Protein S100 (S100A8), Macaca mulatta

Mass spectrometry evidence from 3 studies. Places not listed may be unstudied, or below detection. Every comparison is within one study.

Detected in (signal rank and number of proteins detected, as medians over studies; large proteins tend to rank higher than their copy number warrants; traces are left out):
• lung	no. 470 of 6200 (1 study)
• spleen	no. 710 of 6400 (1 study)
• facial skin	no. 630 of 3400 (1 study)
• thymus	no. 1200 of 6800 (1 study)
• cerebrospinal fluid	no. 400 of 750 (1 study)
• skin of back	no. 1200 of 5300 (1 study)
• stomach	no. 2500 of 6600 (1 study)
• cecum	no. 2600 of 6500 (1 study)
• thyroid gland	no. 2400 of 5000 (1 study)
• kidney	no. 2900 of 5900 (1 study)
• femoral artery	no. 2400 of 3500 (1 study)
• adrenal gland	no. 3600 of 7100 (1 study)
• liver	no. 3400 of 4900 (1 study)

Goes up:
• albumin-depleted amniotic fluid from pregnant rhesus macaques; gestation day 110 vs day 85: 3.8× (n=7)
• albumin-depleted amniotic fluid from pregnant rhesus macaques; gestation day 135 vs day 85: 2.9× (n=7)